**2-deoxy-D-ribose 5-phosphate aldolase (Dera), Drosophila melanogaster**

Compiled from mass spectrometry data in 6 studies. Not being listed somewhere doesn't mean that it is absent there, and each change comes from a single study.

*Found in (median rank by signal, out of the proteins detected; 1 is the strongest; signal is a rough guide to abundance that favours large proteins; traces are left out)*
• prepupa — no. 1800 of 6900 (1 study)
• larva — no. 1700 of 5100 (2 studies, 1200 to 2200)
• testis — no. 1900 of 5700 (1 study)
• head — no. 2300 of 5100 (2 studies, 1900 to 2700)

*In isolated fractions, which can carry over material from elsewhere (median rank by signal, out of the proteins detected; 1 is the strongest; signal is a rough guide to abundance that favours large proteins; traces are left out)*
• L2-4 cells, cytoplasm — no. 970 of 3300 (1 study)